## Danio rerio tgfbi, Transforming growth factor-beta-induced protein ig-h3

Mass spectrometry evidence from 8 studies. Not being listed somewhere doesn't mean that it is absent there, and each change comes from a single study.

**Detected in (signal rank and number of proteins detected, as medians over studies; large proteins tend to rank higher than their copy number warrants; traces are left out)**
  larval trunk | rank 140 of 5700 (1 study)
  embryo | rank 450 of 4600 (2 studies, 390 to 510)
  larva | rank 520 of 3700 (2 studies, 160 to 880)
  gastrointestinal tract | rank 1000 of 1700 (1 study)
  atrium | rank 2000 of 5300 (1 study)
  eye | rank 1500 of 2700 (1 study)
  ventricle | rank 2200 of 5000 (1 study)